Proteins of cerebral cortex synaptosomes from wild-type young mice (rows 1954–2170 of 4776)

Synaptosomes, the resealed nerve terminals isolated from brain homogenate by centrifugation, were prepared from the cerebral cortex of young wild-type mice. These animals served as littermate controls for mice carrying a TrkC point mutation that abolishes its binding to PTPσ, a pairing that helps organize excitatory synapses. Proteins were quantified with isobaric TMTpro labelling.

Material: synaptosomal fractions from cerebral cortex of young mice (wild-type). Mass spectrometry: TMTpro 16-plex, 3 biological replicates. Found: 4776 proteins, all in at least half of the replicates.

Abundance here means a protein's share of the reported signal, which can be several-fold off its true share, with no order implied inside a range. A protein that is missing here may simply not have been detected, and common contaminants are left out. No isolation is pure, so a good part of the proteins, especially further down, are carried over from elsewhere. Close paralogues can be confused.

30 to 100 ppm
- Abl2; annotated in: cytoplasm and cytoskeleton
- Acads; annotated in: mitochondrion
- Acat2; annotated in: cytoplasm and cytosol
- Acsl5/Acsl1; annotated in: mitochondrion and endoplasmic reticulum
- Adcy2; annotated in: membrane and cell membrane
- Adcy3; annotated in: cell membrane and cell projection
- Adcy6/Adcy5; annotated in: cell membrane and cell projection
- Adgrb2/Adgrb3; annotated in: cell membrane and secreted
- Ado
- Agap1; annotated in: cytoplasm
- Agpat1; annotated in: endoplasmic reticulum
- Aimp2; annotated in: cytoplasm and cytosol
- Ankfy1; annotated in: cytoplasm and endosome membrane
- Anp32a; annotated in: nucleus and cytoplasm
- Ap3s1; annotated in: Golgi and cytoplasmic vesicle membrane
- Apbb1/Ywhaz; annotated in: cell membrane and cytoplasm
- Appl2; annotated in: early endosome membrane and nucleus
- Arfgap2; annotated in: cytoplasm and Golgi
- Arfgef1; annotated in: cytoplasm and perinuclear region
- Arhgap33; annotated in: cell membrane
- Arhgef12; annotated in: cytoplasm and membrane
- Arl15
- Arl3; annotated in: Golgi and cytoplasm
- Astn2; annotated in: membrane and perikaryon
- Atg7; annotated in: cytoplasm and preautophagosomal structure
- Atl3/Atl1; annotated in: endoplasmic reticulum
- Atp6v1f; annotated in: cytoplasmic vesicle and secretory vesicle
- Atxn2l; annotated in: membrane and cytoplasm
- Becn1; annotated in: cytoplasm and Golgi
- Brinp2; annotated in: secreted
- C2cd5; annotated in: cytoplasmic vesicle membrane and cytoplasm
- Cad; annotated in: cytoplasm and nucleus
- Caprin1; annotated in: cytoplasm and cytoplasmic ribonucleoprotein granule
- Ccdc22; annotated in: endosome and cytoplasm
- Cdipt; annotated in: endoplasmic reticulum and cell membrane
- Cdk17
- Clpx; annotated in: mitochondrion
- Cmip; annotated in: nucleus and cytoplasm
- Cnnm1; annotated in: cell membrane
- Cntn4; annotated in: cell membrane and secreted
- Cox5b; annotated in: mitochondrion
- Cpt1c; annotated in: synapse and cell projection
- Crocc; annotated in: cytoplasm and cytoskeleton
- Crot; annotated in: peroxisome
- Cyth2; annotated in: cell membrane and cytoplasm
- Daam2/Daam1
- Dcakd
- Ddx17/Ddx5; annotated in: nucleus and nucleolus
- Dgki; annotated in: cell projection and axon
- Dhcr7; annotated in: endoplasmic reticulum
- Dnajb1; annotated in: cytoplasm and nucleus
- Dnajb4; annotated in: cytoplasm and cell membrane
- Dnajc16; annotated in: endoplasmic reticulum
- Dtymk
- Ech1; annotated in: mitochondrion and peroxisome
- Edc4; annotated in: cytoplasm and p-body
- Eif5; annotated in: cytoplasm
- Elavl4; annotated in: cytoplasm and perikaryon
- Emc3; annotated in: endoplasmic reticulum
- Eno3/Eno2; annotated in: cytoplasm
- Enpp6; annotated in: cell membrane
- Epha7; annotated in: cell membrane
- Ephb2; annotated in: cell membrane and cell projection
- Eps8; annotated in: cytoplasm and cell cortex
- Ergic1; annotated in: endoplasmic reticulum and Golgi
- Eri3
- Erp44; annotated in: endoplasmic reticulum
- Ethe1; annotated in: cytoplasm and nucleus
- Exoc6b
- Fam114a2
- Fam98b; annotated in: nucleus and cytoplasm
- Fat3; annotated in: membrane
- Fibp; annotated in: nucleus and endomembrane system
- Flna; annotated in: cytoplasm and cell cortex
- Fn3krp
- Fsd1; annotated in: cytoplasm and cytoskeleton
- Fus; annotated in: nucleus
- Fxr2; annotated in: cytoplasm and cytoplasmic ribonucleoprotein granule
- Gclc
- Golm2; annotated in: membrane
- Gprin3
- Gps1; annotated in: cytoplasm and nucleus
- Gramd1b; annotated in: endoplasmic reticulum and cell membrane
- Grb2; annotated in: nucleus and cytoplasm
- Gria4/Gria3; annotated in: cell membrane and postsynaptic cell membrane
- Grpel1; annotated in: mitochondrion
- Gsr; annotated in: mitochondrion and cytoplasm
- H2bc18/H2bc26; annotated in: nucleus and chromosome
- Hapln1; annotated in: secreted and extracellular space
- Hapln4/Hapln1; annotated in: secreted and extracellular space
- Homer2; annotated in: cytoplasm and cell membrane
- Hsd17b8; annotated in: mitochondrion
- Impdh2; annotated in: cytoplasm and nucleus
- Irgq; annotated in: lysosome and cytoplasmic vesicle
- Isca2; annotated in: mitochondrion
- Isoc2a; annotated in: cytoplasm and nucleus
- Itm2b; annotated in: Golgi and cell membrane
- Kcna3; annotated in: cell membrane
- Kcnd2; annotated in: cell membrane and cell projection
- Kit; annotated in: cell membrane and cytoplasm
- Kpna4/Kpna3; annotated in: cytoplasm and nucleus
- Lgi3; annotated in: secreted and cytoplasmic vesicle
- Lin7c/Lin7a; annotated in: cell membrane and basolateral cell membrane
- Lingo2/Lingo1; annotated in: membrane
- Lrba/Nbea; annotated in: cell membrane and endoplasmic reticulum
- Lyn/Hck/Yes1/…; annotated in: cell membrane and nucleus
- Magi3; annotated in: cell membrane and cell junction
- Map4k3
- Mark4; annotated in: cytoplasm and cytoskeleton
- Mcat; annotated in: mitochondrion
- Mob4; annotated in: cytoplasm and perinuclear region
- Mpdz; annotated in: cell membrane and apical cell membrane
- Mrps30; annotated in: mitochondrion
- Mrps5; annotated in: mitochondrion
- Mtnd4; annotated in: mitochondrion
- Mvb12b; annotated in: endosome and late endosome membrane
- Myo1d; annotated in: cytoplasm and perikaryon
- Naa15; annotated in: cytoplasm and nucleus
- Ndufa2; annotated in: mitochondrion
- Ndufa8; annotated in: mitochondrion
- Ndufs6; annotated in: mitochondrion
- Nfu1; annotated in: mitochondrion and cytoplasm
- Nhsl2
- Nisch; annotated in: cell membrane and cytoplasm
- Nme1; annotated in: cytoplasm and nucleus
- Nrp1; annotated in: mitochondrion and cell membrane
- Ntng1; annotated in: cell membrane
- Odr4; annotated in: membrane
- Omg; annotated in: cell membrane
- Oplah; annotated in: cytoplasm and cytosol
- Os9; annotated in: endoplasmic reticulum
- Oxa1l; annotated in: mitochondrion
- Pak5; annotated in: mitochondrion and cytoplasm
- Palm3; annotated in: cytoplasm and cell membrane
- Pam; annotated in: cytoplasmic vesicle and secretory vesicle membrane
- Pdk1; annotated in: mitochondrion
- Pdk2/Pdk3; annotated in: mitochondrion
- Pdzd8; annotated in: endoplasmic reticulum
- Peak1; annotated in: cytoplasm and cytoskeleton
- Phpt1; annotated in: cytoplasm
- Ppm1b; annotated in: cytoplasm and cytosol
- Ppp1r13b; annotated in: cytoplasm and nucleus
- Ppp6r2; annotated in: cytoplasm
- Prkaa1; annotated in: cytoplasm and nucleus
- Prnp; annotated in: cell membrane and Golgi
- Prrc2a; annotated in: cytoplasm and nucleus
- Prrt1; annotated in: cell membrane and synapse
- Prxl2b; annotated in: cytoplasm and cytosol
- Ptpn9; annotated in: cytoplasm
- Ptprf/Ptprs/Ptprd; annotated in: membrane
- Rab30; annotated in: membrane and Golgi
- Rab33b; annotated in: Golgi and preautophagosomal structure membrane
- Rabl2/Dmxl2/Dmxl1
- Rap1a; annotated in: cell membrane and cell junction
- Rer1; annotated in: Golgi
- Rgs12; annotated in: nucleus and cytoplasm
- Rmdn1; annotated in: cytoplasm and cytoskeleton
- Rmnd1; annotated in: mitochondrion
- Rock1/Rock2; annotated in: cytoplasm and cytoskeleton
- Rpl22; annotated in: cytoplasm
- Rps11; annotated in: cytoplasm and nucleus
- Rps23; annotated in: cytoplasm and cytosol
- Rps5; annotated in: cytoplasm and nucleus
- Rptor; annotated in: cytoplasm and lysosome
- RTRAF; annotated in: nucleus and cytoplasm
- Sae1; annotated in: nucleus
- Scfd2
- Scp2; annotated in: cytoplasm and peroxisome
- Scyl2; annotated in: cytoplasmic vesicle and clathrin-coated vesicle
- Sdhc; annotated in: mitochondrion
- Sdk2; annotated in: cell membrane and synapse
- Sema4a; annotated in: cell membrane
- Sestd1
- Sez6l2; annotated in: cell membrane and endoplasmic reticulum
- Shisa6; annotated in: postsynaptic density membrane
- Sik3; annotated in: cytoplasm
- Sipa1l3; annotated in: apical cell membrane
- Slc25a20; annotated in: mitochondrion
- Slc25a42; annotated in: mitochondrion
- Slc38a3; annotated in: cell membrane and basolateral cell membrane
- Slc44a1; annotated in: cell membrane and mitochondrion
- Sord; annotated in: mitochondrion and cell projection
- Speg; annotated in: nucleus
- Sqor; annotated in: mitochondrion
- Stx16; annotated in: Golgi
- Stx8; annotated in: membrane
- Stxbp6; annotated in: cytoplasm and membrane
- Suox; annotated in: mitochondrion
- Supv3l1; annotated in: nucleus and mitochondrion
- Sv2c; annotated in: cytoplasmic vesicle and secretory vesicle
- Svop; annotated in: cytoplasmic vesicle and secretory vesicle
- Syngr1; annotated in: cytoplasmic vesicle and secretory vesicle
- Synpr; annotated in: cytoplasmic vesicle and secretory vesicle
- Tanc1; annotated in: postsynaptic density
- Tars2; annotated in: mitochondrion
- Tm9sf3; annotated in: membrane
- Tmem63b; annotated in: cell membrane and endoplasmic reticulum
- Tmem9b; annotated in: lysosome and early endosome membrane
- Tmf1; annotated in: cytoplasm and nucleus
- Tomm34; annotated in: cytoplasm and mitochondrion
- Trappc12; annotated in: endoplasmic reticulum and nucleus
- Trpv2; annotated in: cell membrane and cytoplasm
- Tsc1; annotated in: lysosome and cytoplasm
- Ttll12; annotated in: cytoplasm and midbody
- Txndc5; annotated in: endoplasmic reticulum
- Uba3
- Ube2k; annotated in: cytoplasm
- Ube2m
- Ubqln2; annotated in: cytoplasm and nucleus
- Unc5a; annotated in: cell membrane and membrane raft
- Upf1; annotated in: cytoplasm and p-body
- Vamp7; annotated in: cytoplasmic vesicle and secretory vesicle membrane
- Vipas39; annotated in: cytoplasm and cytoplasmic vesicle
- Vps33b; annotated in: late endosome membrane and lysosome
- Wdr44; annotated in: cytoplasm and cytosol
- Xpo7; annotated in: cytoplasm and nucleus
- Zdhhc5; annotated in: cell membrane